Title: Small molecules in a recovery supplement for insect-eating birds

A commercial powdered supplement for insect-eating birds in recovery was extracted with ethanol and analysed by reversed-phase liquid chromatography with tandem mass spectrometry in positive ion mode. Compounds were identified by matching fragment spectra to libraries, so only a small set of well-ionising, library-covered molecules appears.

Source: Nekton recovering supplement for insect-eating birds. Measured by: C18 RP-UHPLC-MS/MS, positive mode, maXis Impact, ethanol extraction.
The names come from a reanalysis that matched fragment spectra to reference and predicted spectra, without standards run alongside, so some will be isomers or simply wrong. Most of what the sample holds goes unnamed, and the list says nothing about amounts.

1-beta-D-Glucopyranosyl-tryptophan; Arginine; Dicoumaroylspermidine; Histidine; Lumichrome; Riboflavin; Tryptophan.

Riboflavin (vitamin B2) was found together with lumichrome, its light-induced breakdown product. Several free amino acids were identified, consistent with a protein and vitamin supplement.